## Gallus gallus CHD4 – DNA helicase [A0A8V0ZGB8]

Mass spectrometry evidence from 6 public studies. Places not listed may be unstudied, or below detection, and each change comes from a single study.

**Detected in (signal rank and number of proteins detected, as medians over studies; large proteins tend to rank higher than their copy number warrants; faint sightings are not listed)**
• DT40 cells: no. 320 of 5100 (2 studies, 300 to 340)
• embryonic fibroblasts: no. 920 of 2300 (1 study)
• brain: no. 2500 of 6300 (1 study)
• liver: no. 3100 of 5300 (1 study)

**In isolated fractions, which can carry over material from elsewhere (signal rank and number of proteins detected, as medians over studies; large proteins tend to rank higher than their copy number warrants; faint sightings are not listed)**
• cultured cells, chromosome scaffold: no. 11 of 300 (1 study)
• DT40 cells, chromatin: no. 70 of 4200 (1 study)